**Homo sapiens FAM107B (Protein FAM107B) (entries 1 to 270 of 540)**

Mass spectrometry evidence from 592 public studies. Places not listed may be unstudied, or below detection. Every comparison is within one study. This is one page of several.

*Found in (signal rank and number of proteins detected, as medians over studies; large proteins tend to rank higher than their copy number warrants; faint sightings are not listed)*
  telencephalic organoids; no. 420 of 5900 (1 study)
  CD4+CCR6+ T cells; no. 610 of 5000 (1 study)
  neurons; no. 680 of 5800 (1 study)
  double-positive cells; no. 680 of 5800 (1 study)
  CD3+ T cells; no. 580 of 3100 (1 study)
  neutrophils; no. 580 of 2900 (5 studies, 150 to 1700)
  regulatory T cells; no. 610 of 3100 (1 study)
  conventional CD4+ T cells; no. 610 of 3000 (1 study)
  U1 cells (Homo sapiens with Human immunodeficiency virus 1); no. 900 of 6400 (1 study)
  OCI-AML5 cells; no. 880 of 5900 (1 study)
  blood serum; no. 430 of 1300 (1 study)
  OCI-AML2 cells; no. 880 of 5200 (2 studies, 490 to 1300)
  SeAx cells; no. 730 of 3500 (1 study)
  thymus; no. 700 of 3100 (1 study)
  EA.hy926 cells; no. 1100 of 7900 (2 studies, 830 to 1500)
  peripheral blood mononuclear cells; no. 1000 of 6100 (4 studies, 460 to 2700)
  umbilical cord blood; no. 610 of 2200 (1 study)
  lymphoma cell lines; no. 1300 of 9100 (1 study)
  memory T cells; no. 1000 of 5500 (1 study)
  SEM cells; no. 1200 of 8100 (1 study)
  bronchoalveolar lavage fluid; no. 520 of 1400 (2 studies, 500 to 550)
  induced regulatory T cells; no. 820 of 3500 (1 study)
  naive T cells; no. 1000 of 5400 (1 study)
  low-density neutrophils; no. 820 of 3200 (1 study)
  NALM-6 cells; no. 1300 of 8100 (1 study)
  tonsil; no. 1000 of 5000 (1 study)
  KM12C cells; no. 1200 of 6800 (1 study)
  chorionic villus; no. 400 of 680 (1 study)
  CD8+ T cells; no. 700 of 2100 (3 studies, 690 to 1200)
  OCI-Ly1 cells; no. 1400 of 7900 (1 study)
  SK-MEL-239 cells; no. 1100 of 4700 (1 study)
  blood neutrophils; no. 1000 of 3900 (8 studies, middle half 890 to 1500)
  OCI cells; no. 860 of 2900 (1 study)
  A549 cells (Homo sapiens with Influenza A virus); no. 1500 of 8600 (3 studies, 1100 to 2800)
  RPMI-8226 cells; no. 1300 of 6200 (2 studies, 1000 to 1500)
  activated CD4+ T cells; no. 950 of 3400 (1 study)
  A549-ACE2 cells (Homo sapiens with Severe acute respiratory syndrome-related coronavirus); no. 1200 of 5700 (1 study)
  ML-2 cells; no. 1200 of 5800 (1 study)
  NCI-H2030 cells; no. 1300 of 6500 (2 studies, 1000 to 1600)
  NCI-H1568 cells; no. 1400 of 7200 (1 study)
  Mono-Mac-6 cells; no. 1300 of 6000 (1 study)
  brain endothelial cells; no. 1500 of 8500 (1 study)
  OCI-AML3 cells; no. 1100 of 4300 (3 studies, 630 to 1600)
  neuroblastoma cells; no. 1000 of 3800 (1 study)
  SK-N-BE(2) cells; no. 1400 of 6600 (2 studies, 1200 to 1600)
  blood outgrowth endothelial cells; no. 1600 of 8300 (1 study)
  skin-derived mast cells; no. 1100 of 4100 (1 study)
  JeKo-1 cells; no. 1300 of 5500 (1 study)
  lung endothelial cells; no. 1600 of 8500 (1 study)
  kidney endothelial cells; no. 1600 of 8500 (1 study)
  Burkitt lymphoma tumor; no. 1200 of 4900 (1 study)
  spleen; no. 1000 of 3200 (1 study)
  KM12SM cells; no. 1500 of 6700 (1 study)
  naive B cells; no. 1000 of 3300 (2 studies, 950 to 1100)
  bronchoalveolar lavage fluid (Homo sapiens with Severe acute respiratory syndrome coronavirus 2); no. 490 of 720 (1 study)
  U937 cells; no. 1300 of 5400 (6 studies, 620 to 1800)
  aortic smooth muscle cells; no. 1300 of 5300 (1 study)
  aortic endothelial cells; no. 1400 of 6100 (2 studies, 1300 to 1600)
  A549 cells (Homo sapiens with Severe acute respiratory syndrome coronavirus 2); no. 1200 of 4500 (3 studies, 1000 to 1600)
  synovial membrane; no. 1600 of 7000 (1 study)
  Ramos cells; no. 1300 of 4500 (5 studies, 1000 to 1900)
  cardiac endothelial cells; no. 1800 of 8400 (1 study)
  LP-1 cells; no. 1800 of 8100 (1 study)
  pancreatic cancer cell lines; no. 1200 of 3500 (1 study)
  intestine; no. 900 of 2200 (1 study)
  MM6 cells; no. 1500 of 5900 (1 study)
  leukemic stem/progenitor cells; no. 1700 of 7800 (1 study)
  microglia; no. 1700 of 7200 (1 study)
  MOLM-13 cells; no. 1600 of 5800 (3 studies, 1400 to 2300)
  A549 cells; no. 1600 of 6300 (24 studies, middle half 1300 to 2300)
  NLF cells; no. 1200 of 3600 (1 study)
  RCC4 cells; no. 1600 of 6300 (1 study)
  KM12L4a cells; no. 1600 of 5600 (1 study)
  coronary artery endothelial cells; no. 1400 of 4700 (3 studies, 1300 to 1500)
  A549-hACE2 cells; no. 1700 of 6700 (1 study)
  umbilical vein endothelial cells; no. 1600 of 5400 (5 studies, 980 to 3800)
  liver endothelial cells; no. 2000 of 8400 (1 study)
  HUVEC; no. 1700 of 6000 (7 studies, 980 to 2900)
  dental pulp stem cells; no. 1400 of 4400 (1 study)
  A549-hACE2 cells (Homo sapiens with Severe acute respiratory syndrome coronavirus 2); no. 1800 of 6700 (1 study)
  prostate cancer organoids; no. 1800 of 7100 (1 study)
  SIG-M5 cells; no. 1700 of 5800 (1 study)
  SK-N-BE(2) cells (Homo sapiens with Human alphaherpesvirus 3); no. 1600 of 5600 (1 study)
  T cells; no. 1400 of 3900 (6 studies, 910 to 1700)
  pancreas; no. 1800 of 6200 (3 studies, 1700 to 3200)
  endothelial colony forming cells; no. 2000 of 8300 (1 study)
  HMy2.C1R cells; no. 2000 of 7700 (1 study)
  MV4-11 cells; no. 1800 of 6300 (6 studies, 330 to 3500)
  EOL-1 cells; no. 1800 of 5900 (1 study)
  EBC-1 cells; no. 1600 of 5000 (2 studies, 1400 to 1900)
  PL-21 cells; no. 1800 of 5700 (1 study)
  ovarian clear cell carcinoma cells; no. 1800 of 6100 (1 study)
  THP-1 macrophages; no. 1700 of 4900 (7 studies, 700 to 3700)
  B cells; no. 1300 of 2900 (3 studies, 780 to 1300)
  THP-1 cells; no. 1800 of 5500 (14 studies, middle half 1400 to 2000)
  CD4+ T cells; no. 1300 of 2700 (3 studies, 600 to 1300)
  HMEC-1 cells; no. 1400 of 3300 (1 study)
  Kasumi-1 cells; no. 1600 of 4500 (3 studies, 560 to 2400)
  monocytes; no. 1300 of 3000 (3 studies, 800 to 1500)
  Caki-2 cells; no. 1400 of 3300 (1 study)
  bone marrow leukemic blasts; no. 1200 of 2200 (1 study)
  testis; no. 1900 of 5700 (1 study)
  bone marrow plasma cells; no. 1700 of 4400 (2 studies, 1600 to 1800)
  RC-K8 cells; no. 2300 of 7800 (1 study)
  A549-ACE2 cells (Homo sapiens with Severe acute respiratory syndrome coronavirus 2); no. 2000 of 5700 (3 studies, 1200 to 3100)
  Caco-2 cells; no. 1900 of 5200 (5 studies, 1200 to 2800)
  jejunal enteroids; no. 2100 of 6700 (1 study)
  MM.1S cells; no. 2000 of 5600 (8 studies, middle half 1500 to 2700)
  A549-ACE2 cells; no. 2000 of 5700 (3 studies, 1100 to 3100)
  blood platelets; no. 1700 of 4100 (1 study)
  SKM-1 cells; no. 2100 of 6000 (1 study)
  CD34+ hematopoietic stem/progenitor cells; no. 2200 of 7000 (1 study)
  dermal lymphatic endothelial cells; no. 1800 of 4600 (1 study)
  uterine fluid; no. 1300 of 2400 (1 study)
  cancer cell lines; no. 2200 of 6600 (1 study)
  SNU-C5 cells (Homo sapiens with Escherichia coli); no. 2600 of 9100 (1 study)
  colorectal tumor; no. 2700 of 10000 (1 study)
  SK-N-BE(2)-C cells; no. 1900 of 4700 (1 study)
  esophagus; no. 2100 of 6000 (1 study)
  Calu-3 cells; no. 2400 of 7400 (2 studies, 2000 to 2800)
  SNU-C5 cells; no. 2500 of 8000 (1 study)
  Calu-3 cells (Homo sapiens with Severe acute respiratory syndrome coronavirus 2); no. 2400 of 7400 (3 studies, 2100 to 2400)
  A549 cells (Homo sapiens with Simian adenovirus Y25 with Severe acute respiratory syndrome coronavirus 2); no. 2200 of 6400 (1 study)
  medulla oblongata; no. 1500 of 2900 (1 study)
  transplanted colon organoids; no. 2300 of 6700 (1 study)
  RS4;11 cells; no. 2100 of 5800 (1 study)
  colon; no. 2000 of 4800 (3 studies, 2000 to 3700)
  peripheral blood leukocytes; no. 1800 of 4100 (1 study)
  AC16 cells (Homo sapiens with Severe acute respiratory syndrome coronavirus 2); no. 1900 of 4400 (1 study)
  colon goblet cells; no. 2400 of 6800 (1 study)
  giant cell tumor of bone cells; no. 2400 of 7000 (1 study)
  pancreatic stroma; no. 2100 of 5300 (1 study)
  TEX cells; no. 2400 of 6800 (1 study)
  SW1990 cells; no. 2400 of 7000 (1 study)
  KCNR cells; no. 2700 of 8700 (1 study)
  T24 cells; no. 2300 of 6100 (2 studies, 1400 to 3200)
  THP-1 cells (Homo sapiens with Semliki Forest virus); no. 2100 of 4900 (1 study)
  SD-1 cells; no. 2200 of 5700 (1 study)
  Caco-2 cells (Homo sapiens with Severe acute respiratory syndrome coronavirus 2); no. 2100 of 5100 (4 studies, 1200 to 2700)
  colon cancer cells; no. 2300 of 6100 (1 study)
  AMO-1 cells; no. 1900 of 3900 (2 studies, 1600 to 2200)
  exocrine pancreas parenchyma; no. 2300 of 5900 (1 study)
  Mast97 cells; no. 2800 of 8700 (1 study)
  CFPAC-1 cells; no. 1500 of 2300 (1 study)
  white matter; no. 1500 of 2600 (3 studies, 860 to 4500)
  dermal microvascular endothelial cells; no. 2500 of 6500 (1 study)
  tumor; no. 2400 of 6200 (1 study)
  enteroids; no. 2500 of 6300 (1 study)
  lung; no. 2400 of 5800 (5 studies, 670 to 2900)
  Jurkat cells; no. 2600 of 7100 (10 studies, middle half 1700 to 3600)
  substantia nigra; no. 2200 of 5200 (1 study)
  PLB-985 cells; no. 2400 of 5900 (1 study)
  pleura; no. 2300 of 5500 (1 study)
  HEL cells; no. 2300 of 5500 (1 study)
  gingival crevicular fluid (Homo sapiens with microbial community); no. 1600 of 2500 (1 study)
  OE33 cells; no. 2200 of 4600 (2 studies, 1100 to 3300)
  cerebellum; no. 1900 of 3300 (2 studies, 1800 to 1900)
  brain microvascular endothelial cells; no. 2200 of 4900 (5 studies, 1900 to 2600)
  tear fluid; no. 1800 of 3200 (2 studies, 1800 to 1900)
  RERF-LC-KJ cells; no. 1900 of 3300 (1 study)
  kidney tubulointerstitium; no. 2700 of 6800 (1 study)
  lymphoblastoid cells; no. 2000 of 3600 (2 studies, 1800 to 2100)
  stem cell-derived cerebral organoids; no. 2400 of 5600 (1 study)
  NBL-S cells; no. 2000 of 3900 (1 study)
  frontal lobe; no. 1800 of 3000 (1 study)
  CD4+ CAR-T cells; no. 2400 of 5100 (1 study)
  liver sinusoidal endothelial cells; no. 2800 of 6800 (1 study)
  MAST109 cells; no. 3100 of 8700 (1 study)
  vertebra; no. 2600 of 5700 (1 study)
  ECRF24 cells; no. 2000 of 3300 (1 study)
  hepatocytes; no. 2300 of 4500 (5 studies, 1400 to 2800)
  mobilized peripheral blood CD34+ cells; no. 3100 of 8300 (1 study)
  hTERT RPE-1 cells; no. 2900 of 7100 (3 studies, 1600 to 3400)
  embryonic stem cells; no. 3300 of 9000 (3 studies, 3000 to 5600)
  AsPC-1 cells; no. 2200 of 4000 (3 studies, 1500 to 3800)
  CaOV3 cells; no. 2500 of 5000 (1 study)
  143B cells; no. 2300 of 4500 (1 study)
  iPSC-derived dopaminergic neurons; no. 3300 of 8800 (1 study)
  SH-SY5Y cells; no. 3000 of 7500 (11 studies, middle half 2100 to 3200)
  liver; no. 2600 of 5400 (8 studies, middle half 2200 to 2900)
  renal proximal tubular epithelial cells (Homo sapiens with BK polyomavirus); no. 3100 of 7500 (1 study)
  MDA-MB-231 cells; no. 2800 of 6300 (14 studies, middle half 1800 to 3200)
  liver spheroids; no. 2700 of 5900 (1 study)
  mature monocyte-derived dendritic cells; no. 2200 of 3800 (1 study)
  NB1 cells; no. 3200 of 8300 (2 studies, 3000 to 3500)
  adrenal gland; no. 2800 of 6300 (1 study)
  JJN-3 cells; no. 3300 of 8400 (1 study)
  AGS cells; no. 2600 of 5300 (3 studies, 1600 to 2600)
  renal proximal tubular epithelial cells; no. 3100 of 7500 (1 study)
  hepatocyte spheroids; no. 2100 of 3400 (2 studies)
  LPS141 cells; no. 3200 of 8200 (1 study)
  RPTEC/TERT1 cells; no. 2300 of 4000 (1 study)
  Huh-7 Lunet cells; no. 1900 of 2700 (1 study)
  A375 cells; no. 3200 of 8000 (3 studies, 1100 to 4200)
  Huh7 cells; no. 3200 of 8200 (5 studies, 1700 to 4400)
  PC-3 cells; no. 3100 of 7200 (6 studies, 2700 to 4700)
  melanoma tumor; no. 1900 of 2700 (1 study)
  iPSC-derived neurons; no. 3100 of 7500 (4 studies, 2500 to 5700)
  kidney; no. 2400 of 4200 (2 studies, 1200 to 3500)
  H441 cells; no. 3200 of 7700 (2 studies, 3100 to 3300)
  CD8+ CAR-T cells; no. 2900 of 6400 (1 study)
  KG-1 cells; no. 2800 of 6000 (1 study)
  Hep3B2.1-7 cells; no. 3000 of 6600 (1 study)
  peripheral blood leukemia cells; no. 2700 of 5600 (3 studies, 2200 to 3100)
  cortical organoids; no. 2700 of 5400 (2 studies, 2600 to 2700)
  MCF7-TR cells; no. 2000 of 3100 (1 study)
  pancreatic cancer cells; no. 2900 of 6300 (1 study)
  MOLT-16 cells; no. 2100 of 3400 (1 study)
  HPAC cells; no. 2900 of 6100 (1 study)
  MRC-5 cells; no. 2500 of 4700 (2 studies, 2000 to 3100)
  Huh7 cells (Homo sapiens with Severe acute respiratory syndrome coronavirus 2); no. 2400 of 4200 (1 study)
  aortic valve; no. 2300 of 3800 (1 study)
  BJ-5ta cells; no. 3000 of 6400 (1 study)
  Capan-2 cells; no. 2600 of 4900 (1 study)
  monocyte-derived mature dendritic cells; no. 2300 of 3900 (1 study)
  monocyte-derived mature dendritic cells (Homo sapiens with Human alphaherpesvirus 1); no. 2300 of 3900 (1 study)
  AML cells; no. 2900 of 6000 (3 studies, 980 to 3800)
  honeycomb cyst airway; no. 2200 of 3500 (1 study)
  A-498 cells; no. 2700 of 5300 (2 studies, 2300 to 3200)
  ARPE-19 cells; no. 3000 of 6600 (2 studies, 2700 to 3300)
  peripheral blood AML blasts; no. 2800 of 5500 (1 study)
  kidney organoids; no. 2200 of 3500 (1 study)
  GP2d cells; no. 3100 of 6700 (1 study)
  OPM-2 cells; no. 3400 of 8100 (1 study)
  mature monocyte-derived dendritic cells (Homo sapiens with human herpesvirus 2); no. 2300 of 3800 (1 study)
  HepG2 cells; no. 3300 of 7400 (10 studies, middle half 2800 to 4300)
  LOUCY cells; no. 2300 of 3600 (1 study)
  exocrine pancreas; no. 2900 of 5800 (2 studies, 2600 to 3200)
  monocyte-derived mature dendritic cells (Homo sapiens with Human alphaherpesvirus 2); no. 2400 of 3900 (1 study)
  cancer-associated fibroblasts; no. 3100 of 6700 (2 studies, 2000 to 4300)
  T-REx-293 cells; no. 3600 of 8900 (1 study)
  mature monocyte-derived dendritic cells (Homo sapiens with human herpesvirus 1); no. 2400 of 3800 (1 study)
  HFFF2 cells (Homo sapiens with Human betaherpesvirus 5); no. 3200 of 6800 (1 study)
  SW620 cells; no. 3200 of 6800 (1 study)
  granulosa cells; no. 2600 of 4600 (3 studies, 1500 to 3800)
  iPSC-derived cardiomyocytes; no. 3600 of 8800 (2 studies, 850 to 6400)
  NB4 cells; no. 3000 of 6000 (1 study)
  intestinal epithelial cell monolayers; no. 2900 of 5500 (1 study)
  monocyte-derived macrophages; no. 2900 of 5700 (4 studies, 1500 to 4200)
  lung tumor; no. 2700 of 4700 (3 studies, 2400 to 3200)
  teratoma; no. 2300 of 3400 (1 study)
  BLM cells; no. 3400 of 7700 (1 study)
  SK-N-SH cells (Homo sapiens with Severe acute respiratory syndrome coronavirus 2); no. 2700 of 4600 (1 study)
  pluripotent stem cell-derived neurons; no. 2500 of 4100 (1 study)
  hippocampus; no. 2500 of 4100 (2 studies, 2400 to 2600)
  skin fibroblasts; no. 2400 of 3800 (1 study)
  LM3 cells; no. 2800 of 5300 (1 study)
  mesangial cells; no. 3300 of 6800 (1 study)
  lung microvascular endothelial cells; no. 2700 of 4600 (1 study)
  JHOC-5 cells; no. 3300 of 6900 (2 studies, 2700 to 3900)
  MRC-5 cells (Homo sapiens with Simian adenovirus Y25 with Severe acute respiratory syndrome coronavirus 2); no. 3000 of 5900 (1 study)
  colorectal cancer organoid cells; no. 2700 of 4700 (2 studies, 1300 to 4200)
  jejunal mucosa; no. 3200 of 6400 (1 study)
  ACHN cells; no. 2300 of 3400 (1 study)
  mammary epithelial and breast cancer cell lines; no. 2600 of 4300 (1 study)
  mesenchymal stem cells; no. 3500 of 7500 (1 study)
  K029A cells; no. 3200 of 6300 (1 study)
  BE(2)-C cells; no. 3000 of 5400 (2 studies, 1500 to 4400)
  KBM-7 cells; no. 3500 of 7500 (1 study)
  low-grade serous ovarian carcinoma cell lines; no. 3000 of 5500 (1 study)
  primary hepatocytes; no. 3000 of 5400 (2 studies, 2800 to 3200)
  Flp-In 293 cells; no. 3500 of 7700 (1 study)
  premotor cortex; no. 2500 of 3700 (1 study)
  SKOV3-IP1 cells; no. 3200 of 6300 (1 study)
  choroid plexus organoids; no. 3200 of 6300 (1 study)
  head and neck squamous cell carcinoma tumor; no. 3900 of 9200 (1 study)
  BT-549 cells; no. 3500 of 7200 (2 studies, 2500 to 4500)
  cerebral organoids; no. 3500 of 7200 (4 studies, 2800 to 4600)
  T2 cells; no. 2800 of 4700 (1 study)
  MFM223 and MDA-MB-231 cells; no. 3400 of 6900 (1 study)